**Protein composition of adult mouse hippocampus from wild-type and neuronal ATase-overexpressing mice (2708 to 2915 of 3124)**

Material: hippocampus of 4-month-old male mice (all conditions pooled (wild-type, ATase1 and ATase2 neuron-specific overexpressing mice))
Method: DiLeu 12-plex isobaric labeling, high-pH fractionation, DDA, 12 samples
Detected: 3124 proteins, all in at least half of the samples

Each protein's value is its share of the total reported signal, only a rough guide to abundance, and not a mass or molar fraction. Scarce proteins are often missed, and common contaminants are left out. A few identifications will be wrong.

2708. Trhde — 60 ppm
2709. Gfm2 — 60 ppm
2710. Sdk2 — 60 ppm
2711. Hccs — 59 ppm
2712. Top1 — 59 ppm
2713. Lrrc8b — 59 ppm
2714. Nup62 — 59 ppm
2715. Abce1 — 59 ppm
2716. Synpr — 59 ppm
2717. Dglucy — 59 ppm
2718. Scg3 — 59 ppm
2719. Tbc1d10a — 59 ppm
2720. Eif3m — 59 ppm
2721. Fam81a — 59 ppm
2722. Pip4k2b — 59 ppm
2723. Iglon5 — 58 ppm
2724. Tpm2 — 58 ppm
2725. Naa25 — 58 ppm
2726. Hacl1 — 58 ppm
2727. Smarca2/Smarca4 — 58 ppm
2728. Cd34 — 58 ppm
2729. Ccar1 — 58 ppm
2730. Fbxl16 — 58 ppm
2731. Mtmr7 — 58 ppm
2732. Stmn1 — 57 ppm
2733. Lrfn1 — 57 ppm
2734. Jakmip1 — 57 ppm
2735. Vps18 — 57 ppm
2736. Mrpl37 — 57 ppm
2737. Cpd — 57 ppm
2738. Plrg1 — 57 ppm
2739. Snx32 — 57 ppm
2740. Rpn1 — 57 ppm
2741. Kcnip4 — 57 ppm
2742. Tnpo3/Dph2 — 56 ppm
2743. Bsdc1 — 56 ppm
2744. Gjc2 — 56 ppm
2745. Skic3 — 56 ppm
2746. Atxn2 — 56 ppm
2747. Mtss2 — 56 ppm
2748. Nolc1 — 56 ppm
2749. Clec2l — 56 ppm
2750. Spast — 56 ppm
2751. Maea — 56 ppm
2752. Alg11 — 56 ppm
2753. Adgrb2 — 55 ppm
2754. Nrp1 — 55 ppm
2755. Wipf2 — 55 ppm
2756. Ubr1 — 55 ppm
2757. Smad4 — 55 ppm
2758. Pogz — 55 ppm
2759. Mrpl53 — 55 ppm
2760. Ramac — 55 ppm
2761. Rasgrp1 — 55 ppm
2762. Pcdh8 — 55 ppm
2763. Nck2 — 55 ppm
2764. Elavl4 — 55 ppm
2765. Cfap36 — 55 ppm
2766. Wdr54 — 55 ppm
2767. Fnbp1 — 55 ppm
2768. Phlpp1 — 55 ppm
2769. Wrnip1 — 55 ppm
2770. Pou3f1 — 55 ppm
2771. Mon1b — 54 ppm
2772. Pdlim1 — 54 ppm
2773. Snx18 — 54 ppm
2774. Tmem163 — 54 ppm
2775. Ccdc136 — 54 ppm
2776. Capn1 — 53 ppm
2777. Slc25a36 — 53 ppm
2778. Coq7 — 53 ppm
2779. Clcn6 — 53 ppm
2780. Golga2 — 53 ppm
2781. Col4a2 — 53 ppm
2782. Tbc1d9b/Tbc1d9 — 53 ppm
2783. Grsf1 — 53 ppm
2784. Trafd1 — 53 ppm
2785. Psap — 53 ppm
2786. Mrps7 — 53 ppm
2787. Prmt5 — 53 ppm
2788. Stat3 — 53 ppm
2789. Decr1 — 53 ppm
2790. Psme3 — 53 ppm
2791. Tiam1 — 53 ppm
2792. Nup93 — 53 ppm
2793. Taok3 — 52 ppm
2794. Abhd4 — 52 ppm
2795. Abcf3 — 52 ppm
2796. Mcrip1 — 52 ppm
2797. Mical3 — 52 ppm
2798. Scrg1 — 52 ppm
2799. Nsun2 — 52 ppm
2800. Mdp1 — 52 ppm
2801. Epb41 — 52 ppm
2802. Agfg2 — 52 ppm
2803. Coa7 — 52 ppm
2804. Adam15 — 52 ppm
2805. Hnrnpab — 52 ppm
2806. Ccdc93 — 52 ppm
2807. Znf638 — 52 ppm
2808. Spg7 — 51 ppm
2809. Zc2hc1a — 51 ppm
2810. Synm — 51 ppm
2811. Pcbp2 — 51 ppm
2812. Pmm1 — 51 ppm
2813. Fibp — 51 ppm
2814. Otulin — 51 ppm
2815. Gfm1 — 51 ppm
2816. Dnajb14 — 51 ppm
2817. Tnrc6b — 51 ppm
2818. Pld2 — 51 ppm
2819. Nek7 — 51 ppm
2820. Dctn3 — 50 ppm
2821. Ecsit — 50 ppm
2822. Stk3/Stk4 — 50 ppm
2823. Cpeb2 — 50 ppm
2824. Timm50 — 50 ppm
2825. Cul9 — 50 ppm
2826. Pank2 — 50 ppm
2827. Edc3 — 50 ppm
2828. Clpx — 50 ppm
2829. Mrpl28 — 50 ppm
2830. Akt1s1 — 50 ppm
2831. Diras2 — 50 ppm
2832. Arl3 — 49 ppm
2833. Rpap3 — 49 ppm
2834. Washc4 — 49 ppm
2835. Clmn — 49 ppm
2836. Vps39 — 49 ppm
2837. Spon1 — 49 ppm
2838. Kcnip3 — 49 ppm
2839. Kcnj3 — 49 ppm
2840. Erlec1 — 49 ppm
2841. Lman1 — 49 ppm
2842. Ciapin1 — 49 ppm
2843. Tcea1/Tcea2 — 49 ppm
2844. Rbm8a — 48 ppm
2845. Pacsin3 — 48 ppm
2846. Tmem11 — 48 ppm
2847. Vars2 — 48 ppm
2848. Mbnl2/Mbnl1 — 48 ppm
2849. Rbm10 — 48 ppm
2850. Mapk8ip1 — 48 ppm
2851. Slc14a1 — 48 ppm
2852. Crebbp — 48 ppm
2853. Ythdf2 — 48 ppm
2854. Fam91a1 — 48 ppm
2855. Megf10 — 48 ppm
2856. Cdc16 — 48 ppm
2857. Snap29 — 48 ppm
2858. Carm1 — 48 ppm
2859. Aldh3b1/Aldh3b3/Aldh3b2 — 48 ppm
2860. Ccs — 47 ppm
2861. Amot — 47 ppm
2862. Lrrc4b — 47 ppm
2863. Gmfb — 47 ppm
2864. Ubp1 — 47 ppm
2865. Gabrd — 47 ppm
2866. Tenm3 — 47 ppm
2867. Adrm1 — 47 ppm
2868. Fn3k — 47 ppm
2869. Tcf25 — 46 ppm
2870. Tmem132a — 46 ppm
2871. Cdc23 — 46 ppm
2872. Actr10 — 46 ppm
2873. Fam89b — 46 ppm
2874. Zdhhc5 — 46 ppm
2875. Hmga1 — 46 ppm
2876. Tbcel — 46 ppm
2877. Ankrd34b — 46 ppm
2878. Fga — 46 ppm
2879. Rab2b — 45 ppm
2880. Gmds — 45 ppm
2881. Slit3 — 45 ppm
2882. Commd3 — 45 ppm
2883. Dpm1 — 45 ppm
2884. Ehd2 — 45 ppm
2885. Zc3h18 — 45 ppm
2886. Dcun1d2 — 45 ppm
2887. Phldb1 — 44 ppm
2888. Q3UE31 Uncharacterized protein KIAA0930 homolog — 44 ppm
2889. Custos — 44 ppm
2890. Sh2b1 — 44 ppm
2891. Apoa4 — 44 ppm
2892. Bicd2 — 44 ppm
2893. Chga — 44 ppm
2894. Rbm15 — 44 ppm
2895. Snx15 — 43 ppm
2896. Znf365 — 43 ppm
2897. Rmnd5a/Rmnd5b — 43 ppm
2898. Gprin3 — 43 ppm
2899. Tbr1 — 43 ppm
2900. Dmd — 43 ppm
2901. Washc1 — 43 ppm
2902. Hnrnph1 — 43 ppm
2903. Adcy6 — 43 ppm
2904. Slc25a16 — 43 ppm
2905. Mlycd — 43 ppm
2906. Cdkn1b — 43 ppm
2907. Grk3 — 43 ppm
2908. Rtn4r — 43 ppm
2909. Mvb12b — 42 ppm
2910. Pikfyve — 42 ppm
2911. Spred2 — 42 ppm
2912. Prex2 — 42 ppm
2913. Homer3 — 42 ppm
2914. Wdr6 — 42 ppm
2915. Slc25a27 — 42 ppm